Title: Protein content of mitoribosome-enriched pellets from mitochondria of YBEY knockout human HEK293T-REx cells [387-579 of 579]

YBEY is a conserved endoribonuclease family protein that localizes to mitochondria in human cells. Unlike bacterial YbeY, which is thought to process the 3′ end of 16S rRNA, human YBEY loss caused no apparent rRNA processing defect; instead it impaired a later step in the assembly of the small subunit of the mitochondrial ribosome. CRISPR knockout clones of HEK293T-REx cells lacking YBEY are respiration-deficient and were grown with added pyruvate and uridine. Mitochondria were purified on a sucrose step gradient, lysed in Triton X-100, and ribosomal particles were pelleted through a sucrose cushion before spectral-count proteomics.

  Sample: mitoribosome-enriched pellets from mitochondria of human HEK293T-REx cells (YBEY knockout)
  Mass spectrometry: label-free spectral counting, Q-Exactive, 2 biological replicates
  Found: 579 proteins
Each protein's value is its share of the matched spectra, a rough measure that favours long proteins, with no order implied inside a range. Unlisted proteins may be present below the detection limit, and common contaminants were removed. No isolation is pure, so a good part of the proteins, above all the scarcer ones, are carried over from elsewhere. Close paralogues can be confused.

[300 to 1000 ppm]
Palmitoyl-protein thioesterase ABHD10, mitochondrial (ABHD10) [Q9NUJ1]; Medium-chain acyl-CoA ligase ACSF2, mitochondrial (ACSF2) [Q96CM8]; GTP:AMP phosphotransferase AK3, mitochondrial (AK3) [Q9UIJ7]; B-cell receptor-associated protein 31 (BCAP31) [P51572]; T-complex protein 1 subunit delta (CCT4) [P50991]; Carnitine O-palmitoyltransferase 2, mitochondrial (CPT2) [A0A1B0GVF3]; L-xylulose reductase (DCXR) [Q7Z4W1]; ATP-dependent RNA helicase DDX3X (DDX3X) [A0A0D9SF53]; Elongation factor 1-beta (EEF1B2) [P24534]; Alpha-enolase (ENO1) [P06733]; Golgi apparatus protein 1 (GLG1) [Q92896]; Glutamyl-tRNA(Gln) amidotransferase subunit C, mitochondrial (H0YIV9); Methylcrotonoyl-CoA carboxylase beta chain, mitochondrial (MCCC2) [Q9HCC0]; Ribosome assembly protein METTL17, mitochondrial (METTL17) [Q9H7H0]; Mitochondrial ribosome and complex I assembly factor AltMIEF1 (MIEF1) [L0R8F8]; NADH dehydrogenase [ubiquinone] 1 alpha subcomplex subunit 13 (NDUFA13) [Q9P0J0]; NADH dehydrogenase [ubiquinone] 1 alpha subcomplex assembly factor 3 (NDUFAF3) [Q9BU61]; Mitochondrial-processing peptidase subunit alpha (PMPCA) [Q10713]; Polymerase delta-interacting protein 2 (POLDIP2) [Q9Y2S7]; Ras-related protein Rab-7a (RAB7A) [P51149]; Ras-related C3 botulinum toxin substrate 1 (RAC1) [P63000]; Large ribosomal subunit protein uL14 (RPL23) [P62829]; 40S ribosomal protein S9 (RPS9) [A0A024R4M0]; Neutral amino acid transporter B(0) (SLC1A5) [Q15758]; Mitochondrial import inner membrane translocase subunit Tim13 (TIMM13) [Q9Y5L4]; Mitochondrial import inner membrane translocase subunit Tim8 A (TIMM8A) [O60220]; Mitochondrial import receptor subunit TOM20 homolog (TOMM20) [Q15388]; tRNA methyltransferase 10 homolog C (TRMT10C) [Q7L0Y3]; Thioredoxin, mitochondrial (TXN2) [Q99757]; Cytochrome b-c1 complex subunit 9 (UQCR10) [Q9UDW1].
Vesicle-associated membrane protein-associated protein A (VAPA) [Q9P0L0].

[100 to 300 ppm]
Complex I assembly factor ACAD9, mitochondrial (ACAD9) [Q9H845]; Acyl-coenzyme A thioesterase 13 (ACOT13) [Q9NPJ3]; Acyl-coenzyme A thioesterase 9, mitochondrial (ACOT9) [Q9Y305]; Long-chain-fatty-acid--CoA ligase 1 (ACSL1) [P33121]; Long-chain-fatty-acid--CoA ligase 4 (ACSL4) [O60488]; Alpha-actinin-1 (ACTN1) [P12814]; Aldehyde dehydrogenase family 3 member A2 (ALDH3A2) [P51648]; Methylmalonate-semialdehyde/malonate-semialdehyde dehydrogenase [acylating], mitochondrial (ALDH6A1) [Q02252]; Adipocyte plasma membrane-associated protein (APMAP) [Q9HDC9]; MICOS complex subunit MIC26 (APOO) [Q9BUR5]; Arginase-2, mitochondrial (ARG2) [P78540]; ATP synthase F(0) complex subunit k, mitochondrial (ATP5MK) [Q96IX5]; ATP synthase mitochondrial F1 complex assembly factor 1 (ATPAF1) [I3L448]; Galactosylgalactosylxylosylprotein 3-beta-glucuronosyltransferase 3 (B3GAT3) [O94766]; Brain acid soluble protein 1 (BASP1) [P80723]; Apoptosis regulator BAX (BAX) [Q07812]; Branched-chain-amino-acid aminotransferase (BCAT2) [M0QXF9]; Cell adhesion molecule 1 (CADM1) [Q9BY67]; Caldesmon (CALD1) [Q05682]; Cullin-associated NEDD8-dissociated protein 1 (CAND1) [Q86VP6]; Probable cysteine--tRNA ligase, mitochondrial (CARS2) [Q9HA77]; PAT complex subunit CCDC47 (CCDC47) [Q96A33]; Mitochondrial potassium channel (CCDC51) [Q96ER9].
T-complex protein 1 subunit beta (CCT2) [P78371]; T-complex protein 1 subunit gamma (CCT3) [P49368]; T-complex protein 1 subunit epsilon (CCT5) [P48643]; CD276 antigen (CD276) [Q5ZPR3]; Cell division control protein 42 homolog (CDC42) [P60953]; CDGSH iron-sulfur domain-containing protein 1 (CISD1) [Q9NZ45]; ATP-dependent Clp protease proteolytic subunit, mitochondrial (CLPP) [Q16740]; ATP-dependent clpX-like chaperone, mitochondrial (CLPX) [O76031]; 2',3'-cyclic-nucleotide 3'-phosphodiesterase (CNP) [P09543]; Cytochrome c oxidase assembly factor 6 homolog (COA6) [Q5JTJ3]; Catechol O-methyltransferase domain-containing protein 1 (COMTD1) [Q86VU5]; Cytochrome c oxidase subunit 6C (COX6C) [P09669]; Oxygen-dependent coproporphyrinogen-III oxidase, mitochondrial (CPOX) [P36551]; Quinone oxidoreductase (CRYZ) [Q08257]; Cysteine and glycine-rich protein 2 (CSRP2) [Q16527]; Catenin delta-1 (CTNND1) [O60716]; Probable ATP-dependent RNA helicase DDX17 (DDX17) [A0A1W2PQ51]; Spliceosome RNA helicase DDX39B (DDX39B) [Q13838]; Deoxyuridine 5'-triphosphate nucleotidohydrolase, mitochondrial (DUT) [P33316]; NADH dehydrogenase [ubiquinone] 1 alpha subcomplex subunit 13 (E7ENQ6); Epoxide hydrolase 1 (EPHX1) [P07099]; Endoplasmic reticulum resident protein 44 (ERP44) [Q9BS26]; ADP-ribosylation factor 3 (F5H423).
DUF3456 domain-containing protein (F8W031); FAS-associated factor 2 (FAF2) [Q96CS3]; Protein FAM3C (FAM3C) [Q92520]; Adrenodoxin, mitochondrial (FDX1) [P10109]; Fumarate hydratase, mitochondrial (FH) [P07954]; Peptidyl-prolyl cis-trans isomerase FKBP10 (FKBP10) [Q96AY3]; Polypeptide N-acetylgalactosaminyltransferase 2 (GALNT2) [Q10471]; Glutaryl-CoA dehydrogenase, mitochondrial (GCDH) [Q92947]; Glial fibrillary acidic protein (GFAP) [A0A1W2PR46]; Glycerol kinase (GK) [P32189]; Guanine nucleotide-binding protein subunit alpha-11 (GNA11) [P29992]; Guanine nucleotide-binding protein subunit alpha-13 (GNA13) [Q14344]; Guanine nucleotide-binding protein G(s) subunit alpha isoforms XLas (GNAS) [Q5JWF2]; Golgi membrane protein 1 (GOLM1) [Q8NBJ4]; Glutathione peroxidase 1 (GPX1) [P07203]; GrpE protein homolog 1, mitochondrial (GRPEL1) [Q9HAV7]; G-rich sequence factor 1 (GRSF1) [Q12849]; Glutathione S-transferase kappa 1 (GSTK1) [Q9Y2Q3]; Guanylate kinase (GUK1) [B1ANH3]; HCLS1-associated protein X-1 (HAX1) [O00165]; Holocytochrome c-type synthase (HCCS) [P53701]; Beta-hexosaminidase subunit beta (HEXB) [P07686]; Hydroxymethylglutaryl-CoA lyase, mitochondrial (HMGCL) [P35914].
Heterogeneous nuclear ribonucleoprotein A1 (HNRNPA1) [P09651]; Heterogeneous nuclear ribonucleoproteins A2/B1 (HNRNPA2B1) [P22626]; Very-long-chain 3-oxoacyl-CoA reductase (HSD17B12) [Q53GQ0]; Serine protease HTRA2, mitochondrial (HTRA2) [O43464]; Isocitrate dehydrogenase [NAD] subunit gamma, mitochondrial (IDH3G) [P51553]; Inhibitor of nuclear factor kappa-B kinase-interacting protein (IKBIP) [Q70UQ0]; Importin-5 (IPO5) [O00410]; Ras GTPase-activating-like protein IQGAP1 (IQGAP1) [P46940]; Integrin beta-1 (ITGB1) [P05556]; Serine beta-lactamase-like protein LACTB, mitochondrial (LACTB) [P83111]; Lysosome-associated membrane glycoprotein 2 (LAMP2) [P13473]; Protein lin-7 homolog C (LIN7C) [Q9NUP9]; ADP-ribose glycohydrolase MACROD1 (MACROD1) [Q9BQ69]; Methionine--tRNA ligase, cytoplasmic (MARS1) [P56192]; Calcium uniporter protein, mitochondrial (MCU) [Q8NE86]; Microsomal glutathione S-transferase 1 (MGST1) [P10620]; Malectin (MLEC) [Q14165]; Helicase MOV-10 (MOV10) [Q9HCE1]; Mitochondrial pyruvate carrier 1 (MPC1) [Q9Y5U8]; 3-mercaptopyruvate sulfurtransferase (MPST) [P25325]; Mitochondrial amidoxime-reducing component 1 (MTARC1) [Q5VT66]; Mitochondrial carrier homolog 1 (MTCH1) [H0Y8C3]; Transcription termination factor 3, mitochondrial (MTERF3) [Q96E29].
MTHFD1L protein (MTHFD1L) [B7ZM99]; Metaxin-1 (MTX1) [Q13505]; Metaxin-2 (MTX2) [O75431]; NADH dehydrogenase [ubiquinone] 1 alpha subcomplex subunit 10, mitochondrial (NDUFA10) [O95299]; NADH dehydrogenase [ubiquinone] 1 beta subcomplex subunit 10 (NDUFB10) [O96000]; NADH dehydrogenase [ubiquinone] 1 beta subcomplex subunit 11, mitochondrial (NDUFB11) [Q9NX14]; NADH-ubiquinone oxidoreductase 75 kDa subunit, mitochondrial (NDUFS1) [P28331]; Protein NipSnap homolog 2 (NIPSNAP2) [O75323]; Nucleoside diphosphate kinase 3 (NME3) [Q13232]; Nodal modulator 1 (NOMO1) [A0A087X117]; 5-cytosine rRNA methyltransferase NSUN4 (NSUN4) [Q96CB9]; 5'-nucleotidase domain-containing protein 2 (NT5DC2) [Q9H857]; Acyl-coenzyme A diphosphatase NUDT19 (NUDT19) [A8MXV4]; OCIA domain-containing protein 2 (OCIAD2) [Q56VL3]; Dynamin-like GTPase OPA1, mitochondrial (OPA1) [O60313]; Proliferation-associated protein 2G4 (PA2G4) [Q9UQ80]; Polyadenylate-binding protein 4 (PABPC4) [Q13310]; Poly [ADP-ribose] polymerase 1 (PARP1) [P09874]; [Pyruvate dehydrogenase (acetyl-transferring)] kinase isozyme 1, mitochondrial (PDK1) [Q15118]; 5'-3' exonuclease PLD3 (PLD3) [Q8IV08]; Polyribonucleotide nucleotidyltransferase 1, mitochondrial (PNPT1) [Q8TCS8]; DNA-directed RNA polymerase, mitochondrial (POLRMT) [O00411]; NADPH--cytochrome P450 reductase (POR) [H0Y4R2].
Serine/threonine-protein phosphatase PP1-alpha catalytic subunit (PPP1CA) [P62136]; Prosaposin (PSAP) [C9JIZ6]; Ras-related protein Rab-1A (RAB1A) [P62820]; Ras-related protein Rab-2A (RAB2A) [P61019]; Ras-related protein Rab-6A (RAB6A) [P20340]; Ras-related protein Ral-A (RALA) [P11233]; GTP-binding nuclear protein Ran (RAN) [J3KQE5]; Mitochondrial Rho GTPase 1 (RHOT1) [Q8IXI2]; Mitochondrial Rho GTPase 2 (RHOT2) [Q8IXI1]; 60S ribosomal protein L36a (RPL36A) [J3KQN4]; Small ribosomal subunit protein uS15 (RPS13) [P62277]; Small ribosomal subunit protein eS19 (RPS19) [P39019]; Small ribosomal subunit protein uS12 (RPS23) [P62266]; Small ribosomal subunit protein eS25 (RPS25) [P62851]; Small ribosomal subunit protein uS3 (RPS3) [P23396]; 40S ribosomal protein S5 (RPS5) [M0R0R2]; Small COPII coat GTPase SAR1A (SAR1A) [Q9NR31]; Serine--tRNA ligase, mitochondrial (SARS2) [Q9NP81]; Lysosome membrane protein 2 (SCARB2) [A0A1W2PRS1]; Protein SCO2 homolog, mitochondrial (SCO2) [O43819]; Sterol carrier protein 2 (SCP2) [P22307]; Succinate dehydrogenase cytochrome b560 subunit, mitochondrial (SDHC) [Q99643]; Vesicle-trafficking protein SEC22b (SEC22B) [O75396].
Protein transport protein Sec61 subunit alpha isoform 1 (SEC61A1) [B4DR61]; Septin-2 (SEPTIN2) [Q15019]; Staphylococcal nuclease domain-containing protein 1 (SND1) [Q7KZF4]; Signal peptidase complex subunit 2 (SPCS2) [E9PI68]; Signal recognition particle receptor subunit beta (SRPRB) [Q9Y5M8]; Translocon-associated protein subunit alpha (SSR1) [C9IZQ1]; Translocon-associated protein subunit delta (SSR4) [P51571]; Translational activator of cytochrome c oxidase 1 (TACO1) [Q9BSH4]; T-complex protein 1 subunit alpha (TCP1) [P17987]; Mitochondrial import inner membrane translocase subunit Tim9 (TIMM9) [Q9Y5J7]; Transmembrane 9 superfamily member 2 (TM9SF2) [Q99805]; Transmembrane emp24 domain-containing protein 10 (TMED10) [P49755]; Transmembrane emp24 domain-containing protein 4 (TMED4) [Q7Z7H5]; Transmembrane protein 256 (TMEM256) [Q8N2U0]; Transmembrane protein 33 (TMEM33) [P57088]; Transmembrane protein 43 (TMEM43) [Q9BTV4]; Sigma intracellular receptor 2 (TMEM97) [Q5BJF2]; Lamina-associated polypeptide 2, isoforms beta/gamma (TMPO) [P42167]; Thiosulfate sulfurtransferase (TST) [Q16762]; Ubiquitin-like modifier-activating enzyme 1 (UBA1) [P22314]; Cytochrome b-c1 complex subunit 7 (UQCRB) [P14927]; X-ray repair cross-complementing protein 5 (XRCC5) [P13010]; X-ray repair cross-complementing protein 6 (XRCC6) [P12956].
ATP-dependent zinc metalloprotease YME1L1 (YME1L1) [Q96TA2].